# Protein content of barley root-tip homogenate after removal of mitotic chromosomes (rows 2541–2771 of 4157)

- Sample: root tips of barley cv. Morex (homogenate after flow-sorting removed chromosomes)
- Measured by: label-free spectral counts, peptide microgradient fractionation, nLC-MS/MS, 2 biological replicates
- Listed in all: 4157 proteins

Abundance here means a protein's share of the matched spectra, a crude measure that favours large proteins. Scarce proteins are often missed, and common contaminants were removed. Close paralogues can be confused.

rank	gene_or_accession	protein_name	share (ppm)	seen_in
2541	A0A287GMB4	SAC domain-containing protein	52	1/2
2542	A0A287GMG8	SAC domain-containing protein	52	1/2
2543	A0A287SUY6	PUM-HD domain-containing protein	52	1/2
2544	M0XRQ5	PUM-HD domain-containing protein	52	1/2
2545	A0A287GMF6	SAC domain-containing protein	52	1/2
2546	A0A287GMF0	SAC domain-containing protein	52	1/2
2547	A0A287GMD4	SAC domain-containing protein	52	1/2
2548	A0A287GME6	SAC domain-containing protein	52	1/2
2549	A0A287GME0	SAC domain-containing protein	52	1/2
2550	A0A287P868	RRM domain-containing protein	52	1/2
2551	A0A287P841	RRM domain-containing protein	52	1/2
2552	A0A287FCB0	Uncharacterized protein	52	1/2
2553	A0A287SUZ5	PUM-HD domain-containing protein	52	1/2
2554	A0A287P9B4	RRM domain-containing protein	52	1/2
2555	A0A287FM73	Branched-chain-amino-acid aminotransferase	52	1/2
2556	A0A287FM71	Branched-chain-amino-acid aminotransferase	52	1/2
2557	A0A287P865	RRM domain-containing protein	52	1/2
2558	A0A287P833	RRM domain-containing protein	52	1/2
2559	A0A287P863	RRM domain-containing protein	52	1/2
2560	A0A287P9B9	RRM domain-containing protein	52	1/2
2561	A0A287FCC3	Uncharacterized protein	52	1/2
2562	A0A287SUW0	PUM-HD domain-containing protein	52	1/2
2563	A0A287GMA9	SAC domain-containing protein	52	1/2
2564	A0A287SUW5	PUM-HD domain-containing protein	52	1/2
2565	A0A287EG02	Uncharacterized protein	47	1/2
2566	A0A287L013	Protein ROOT HAIR DEFECTIVE 3 homolog	47	1/2
2567	A0A287L007	Protein ROOT HAIR DEFECTIVE 3 homolog	47	1/2
2568	A0A287EG12	Uncharacterized protein	47	1/2
2569	A0A287GTM8	Tr-type G domain-containing protein	47	1/2
2570	A0A287IIZ8	Uncharacterized protein	47	1/2
2571	A0A287IJ20	Uncharacterized protein	47	1/2
2572	A0A287L022	Protein ROOT HAIR DEFECTIVE 3 homolog	47	1/2
2573	A0A287UY44	AAA domain-containing protein	47	1/2
2574	A0A287L026	Protein ROOT HAIR DEFECTIVE 3 homolog	47	1/2
2575	A0A287EFX8	Uncharacterized protein	47	1/2
2576	A0A287EG08	Uncharacterized protein	47	1/2
2577	A0A287EG17	Uncharacterized protein	47	1/2
2578	LOC123426463	Predicted protein	47	1/2
2579	A0A287EG46	Uncharacterized protein	47	1/2
2580	LOC123425748	Predicted protein	47	2/2
2581	A0A287EEA4	Uncharacterized protein	47	2/2
2582	A0A287JM94	DUF3700 domain-containing protein	47	2/2
2583	A0A287G0K8	Flavodoxin-like domain-containing protein	47	2/2
2584	A0A287G0K7	Flavodoxin-like domain-containing protein	47	2/2
2585	A0A287M810	Uncharacterized protein	47	2/2
2586	A0A287RP49	Uncharacterized protein	47	2/2
2587	A0A287RP42	Uncharacterized protein	47	2/2
2588	A0A287G0K9	Flavodoxin-like domain-containing protein	47	2/2
2589	LOC123445076	WPP domain-containing protein	47	2/2
2590	A0A287TGY2	Uncharacterized protein	47	2/2
2591	A0A287THA8	Uncharacterized protein	47	2/2
2592	A0A287U3U7	Uncharacterized protein	47	2/2
2593	A0A287L8H7	Pyruvate kinase	47	2/2
2594	A0A287U443	Uncharacterized protein	47	2/2
2595	A0A287L8I6	Pyruvate kinase	47	2/2
2596	A0A287U4K5	Uncharacterized protein	47	2/2
2597	A0A287U458	Uncharacterized protein	47	2/2
2598	A0A287L8H8	Pyruvate kinase	47	2/2
2599	A0A287P898	Uncharacterized protein	47	2/2
2600	A0A287L8H6	Pyruvate kinase	47	2/2
2601	A0A287IZ51	ELFV_dehydrog domain-containing protein	47	2/2
2602	LOC123411530	Predicted protein	47	2/2
2603	A0A287L8H9	Pyruvate kinase	47	2/2
2604	A0A287L8G8	Pyruvate kinase	47	2/2
2605	A0A287L8J4	Pyruvate kinase	47	2/2
2606	LOC123428018	RCC1-like domain-containing protein	47	2/2
2607	A0A287SGN6	Uncharacterized protein	47	2/2
2608	A0A287MDR1	DEK_C domain-containing protein	47	2/2
2609	A0A287QI28	Pribosyltran domain-containing protein	47	2/2
2610	A0A287JER6	Uncharacterized protein	47	2/2
2611	A0A287JQT0	APH domain-containing protein	47	2/2
2612	A0A287JEU6	Uncharacterized protein	47	2/2
2613	A0A287JEI4	Uncharacterized protein	47	2/2
2614	A0A287SGP0	Uncharacterized protein	47	2/2
2615	LOC123443486	Predicted protein	47	2/2
2616	A0A287KSY9	Uncharacterized protein	47	2/2
2617	A0A287H6Q4	Uncharacterized protein	47	2/2
2618	A0A287KSZ4	Uncharacterized protein	47	2/2
2619	A0A287KSZ0	Uncharacterized protein	47	2/2
2620	LOC123452593	Predicted protein	47	2/2
2621	A0A287QY68	Plug_translocon domain-containing protein	47	2/2
2622	A0A287SGT1	Uncharacterized protein	47	2/2
2623	A0A287RUD8	Uncharacterized protein	47	2/2
2624	M0XA32	Uncharacterized protein	47	2/2
2625	A0A287RU99	FAS1 domain-containing protein	47	2/2
2626	A0A287L0A6	Uncharacterized protein	47	2/2
2627	A0A287VBC2	Uncharacterized protein	47	2/2
2628	A0A287N9R7	SERPIN domain-containing protein	47	2/2
2629	M0XA31	Uncharacterized protein	47	2/2
2630	A0A287VB74	Uncharacterized protein	47	2/2
2631	A0A287VBD4	Uncharacterized protein	47	2/2
2632	LOC123449023	Predicted protein	47	2/2
2633	A0A287P784	OHCU_decarbox domain-containing protein	47	2/2
2634	A0A287P6S6	OHCU_decarbox domain-containing protein	47	2/2
2635	A0A287R037	Uncharacterized protein	47	2/2
2636	A0A287R049	Uncharacterized protein	47	2/2
2637	A0A287P6V5	OHCU_decarbox domain-containing protein	47	2/2
2638	A0A287P815	OHCU_decarbox domain-containing protein	47	2/2
2639	A0A287P6S1	OHCU_decarbox domain-containing protein	47	2/2
2640	A0A287R0A5	Uncharacterized protein	47	2/2
2641	M0XA90	Uncharacterized protein	47	2/2
2642	A0A287KGC7	Uncharacterized protein	47	1/2
2643	A0A287DUD4	Phosphotransferase	47	1/2
2644	A0A287DUD3	Phosphotransferase	47	1/2
2645	A0A287KGJ0	Uncharacterized protein	47	1/2
2646	A0A287KGH5	Uncharacterized protein	47	1/2
2647	A0A287GE40	Uncharacterized protein	47	1/2
2648	A0A287HC12	Ubiquitin carboxyl-terminal hydrolase	47	1/2
2649	A0A287HC25	Ubiquitin carboxyl-terminal hydrolase	47	1/2
2650	A0A287HC17	Ubiquitin carboxyl-terminal hydrolase	47	1/2
2651	LOC123424875	Ubiquitin carboxyl-terminal hydrolase	47	1/2
2652	A0A287GF94	Glutamine amidotransferase type-1 domain-containing protein	47	1/2
2653	M0YWR6	Glutamine amidotransferase type-1 domain-containing protein	47	1/2
2654	A0A287RD62	MPN domain-containing protein	47	1/2
2655	A0A287KGA7	Uncharacterized protein	47	1/2
2656	A0A287KGC4	Uncharacterized protein	47	1/2
2657	A0A287KGA1	Uncharacterized protein	47	1/2
2658	A0A287KGA9	Uncharacterized protein	47	1/2
2659	LOC123426841	Peptidylprolyl isomerase	47	1/2
2660	A0A287IJR3	Peptidylprolyl isomerase	47	1/2
2661	A0A287KGC0	Uncharacterized protein	47	1/2
2662	A0A287KGC6	Uncharacterized protein	47	1/2
2663	A0A287KGG5	Uncharacterized protein	47	1/2
2664	A0A287KGI5	Uncharacterized protein	47	1/2
2665	A0A287V164	Uncharacterized protein	47	1/2
2666	A0A287KGA5	Uncharacterized protein	47	1/2
2667	A0A287KGB2	Uncharacterized protein	47	1/2
2668	A0A287RD23	MPN domain-containing protein	47	1/2
2669	LOC123448292	Predicted protein	47	1/2
2670	A0A287NP68	Uncharacterized protein	47	1/2
2671	A0A287KGB7	Uncharacterized protein	47	1/2
2672	A0A287GF97	Uncharacterized protein	47	1/2
2673	A0A287KGB6	Uncharacterized protein	47	1/2
2674	A0A287KGB1	Uncharacterized protein	47	1/2
2675	A0A287RD33	MPN domain-containing protein	47	1/2
2676	A0A287RCU2	MPN domain-containing protein	47	1/2
2677	A0A287IET4	Uncharacterized protein	47	1/2
2678	A0A287KGA6	Uncharacterized protein	47	1/2
2679	A0A287GF91	Glutamine amidotransferase type-1 domain-containing protein	47	1/2
2680	A0A287IEP2	Histidinol dehydrogenase chloroplastic	47	1/2
2681	A0A287K9J4	Uncharacterized protein	47	1/2
2682	A0A287IEN7	Uncharacterized protein	47	1/2
2683	A0A287KGD3	Uncharacterized protein	47	1/2
2684	A0A287GF92	Glutamine amidotransferase type-1 domain-containing protein	47	1/2
2685	A0A287KGB4	Uncharacterized protein	47	1/2
2686	A0A287KGB0	Uncharacterized protein	47	1/2
2687	A0A287IET8	Uncharacterized protein	47	1/2
2688	A0A287IEU3	Uncharacterized protein	47	1/2
2689	A0A287KGD8	Uncharacterized protein	47	1/2
2690	A0A287KGD1	Uncharacterized protein	47	1/2
2691	A0A287Q4U2	Uncharacterized protein	47	1/2
2692	LOC123426635	Histidinol dehydrogenase chloroplastic	47	1/2
2693	A0A287IER0	Histidinol dehydrogenase chloroplastic	47	1/2
2694	A0A287KGB8	Uncharacterized protein	47	1/2
2695	A0A287K9Q8	Uncharacterized protein	47	1/2
2696	A0A287K9J3	Uncharacterized protein	47	1/2
2697	A0A287KGA4	Uncharacterized protein	47	1/2
2698	A0A287JSW9	Peroxidase	47	1/2
2699	A0A287KGC8	Uncharacterized protein	47	1/2
2700	A0A287DUD2	Phosphotransferase	47	1/2
2701	A0A287KGC1	Uncharacterized protein	47	1/2
2702	A0A287KGA0	Uncharacterized protein	47	1/2
2703	A0A287GFA4	Glutamine amidotransferase type-1 domain-containing protein	47	1/2
2704	A0A287L9N1	Uncharacterized protein	47	1/2
2705	A0A287L9L6	Uncharacterized protein	47	1/2
2706	A0A287L9N4	Uncharacterized protein	47	1/2
2707	LOC123443054	RNA helicase	47	1/2
2708	A0A287KGH0	Uncharacterized protein	47	1/2
2709	A0A287Q4H7	Uncharacterized protein	47	1/2
2710	A0A287KGC9	Uncharacterized protein	47	1/2
2711	A0A287KG95	Uncharacterized protein	47	1/2
2712	A0A287DVN8	Uncharacterized protein	42	1/2
2713	A0A287Q975	Uncharacterized protein	42	1/2
2714	A0A287FUH6	Importin N-terminal domain-containing protein	42	1/2
2715	A0A287LB93	Glutamine amidotransferase type-2 domain-containing protein	42	1/2
2716	A0A287I3H2	Ubiquitin carboxyl-terminal hydrolase	42	1/2
2717	A0A287I3Q7	Ubiquitin carboxyl-terminal hydrolase	42	1/2
2718	A0A287DVP8	Uncharacterized protein	42	1/2
2719	A0A287I3D8	Ubiquitin carboxyl-terminal hydrolase	42	1/2
2720	M0XEJ5	Importin N-terminal domain-containing protein	42	1/2
2721	A0A287I3N9	Uncharacterized protein	42	1/2
2722	A0A287DVN5	Uncharacterized protein	42	1/2
2723	A0A287LHD8	Oxidored_q6 domain-containing protein	42	1/2
2724	A0A287LHF1	Oxidored_q6 domain-containing protein	42	1/2
2725	A0A287LHD4	Uncharacterized protein	42	1/2
2726	A0A287WIE0	Peptidylprolyl isomerase	42	1/2
2727	A0A287WIE8	Peptidylprolyl isomerase	42	1/2
2728	M0YZ60	GST C-terminal domain-containing protein	42	1/2
2729	A0A287IGQ8	Alba domain-containing protein	42	2/2
2730	LOC123426723	Alba domain-containing protein	42	2/2
2731	A0A287IGP6	Alba domain-containing protein	42	2/2
2732	A0A287IGI5	Alba domain-containing protein	42	2/2
2733	A0A287IGP5	Alba domain-containing protein	42	2/2
2734	A0A287IGK7	Alba domain-containing protein	42	2/2
2735	A0A287UVI5	tRNA_edit domain-containing protein	42	2/2
2736	A0A287UVI6	tRNA_edit domain-containing protein	42	2/2
2737	A0A287UVI4	tRNA_edit domain-containing protein	42	2/2
2738	A0A287UW18	tRNA_edit domain-containing protein	42	2/2
2739	A0A287UW13	tRNA_edit domain-containing protein	42	2/2
2740	A0A287TIK8	Terpene cyclase/mutase family member	42	2/2
2741	A0A287TIM8	Terpene cyclase/mutase family member	42	2/2
2742	A0A287UW23	tRNA_edit domain-containing protein	42	2/2
2743	A0A287TI65	Terpene cyclase/mutase family member	42	2/2
2744	A0A287TI71	Terpene cyclase/mutase family member	42	2/2
2745	A0A287TI98	Terpene cyclase/mutase family member	42	2/2
2746	A0A287TI89	Terpene cyclase/mutase family member	42	2/2
2747	A0A287TIK2	Terpene cyclase/mutase family member	42	2/2
2748	A0A287TI94	Terpene cyclase/mutase family member	42	2/2
2749	A0A287TI57	Terpene cyclase/mutase family member	42	2/2
2750	A0A287TIL3	Terpene cyclase/mutase family member	42	2/2
2751	A0A287TI84	Terpene cyclase/mutase family member	42	2/2
2752	A0A287E525	Uncharacterized protein	42	2/2
2753	A0A287E536	Uncharacterized protein	42	2/2
2754	A0A287QVU9	Dihydrolipoamide acetyltransferase component of pyruvate dehydrogenase complex	42	2/2
2755	A0A287QW37	Dihydrolipoamide acetyltransferase component of pyruvate dehydrogenase complex	42	2/2
2756	LOC123427570	AA_kinase domain-containing protein	42	2/2
2757	A0A287QWA1	Dihydrolipoamide acetyltransferase component of pyruvate dehydrogenase complex	42	2/2
2758	A0A287LVR5	Uncharacterized protein	42	2/2
2759	A0A287LVT6	Uncharacterized protein	42	2/2
2760	A0A287J8K9	PCI domain-containing protein	42	2/2
2761	A0A287E519	Uncharacterized protein	42	2/2
2762	LOC123427774	Predicted protein	42	2/2
2763	A0A287RXH7	Uncharacterized protein	42	2/2
2764	A0A287R774	Uncharacterized protein	42	2/2
2765	A0A287R6Z5	Uncharacterized protein	42	2/2
2766	M0US99	ATP-synt_DE_N domain-containing protein	42	2/2
2767	A0A287JS71	RCK N-terminal domain-containing protein	42	2/2
2768	A0A287WJQ6	NTF2 domain-containing protein	42	2/2
2769	A0A287SMD0	H15 domain-containing protein	42	2/2
2770	A0A287SMG9	H15 domain-containing protein	42	2/2
2771	M0WVS8	AA_TRNA_LIGASE_II domain-containing protein	42	2/2